Tc00.1047053510609.20 (Uncharacterized protein), Trypanosoma cruzi

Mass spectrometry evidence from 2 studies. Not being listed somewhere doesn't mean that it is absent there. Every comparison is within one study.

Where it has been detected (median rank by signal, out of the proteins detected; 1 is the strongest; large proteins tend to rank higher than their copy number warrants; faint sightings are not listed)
epimastigotes: no. 440 of 7500 (1 study)
cultured cells: no. 340 of 1900 (1 study)
amastigotes: no. 740 of 4700 (1 study)
trypomastigotes: no. 720 of 3400 (1 study)
cultured cells: no. 570 of 1900 (1 study)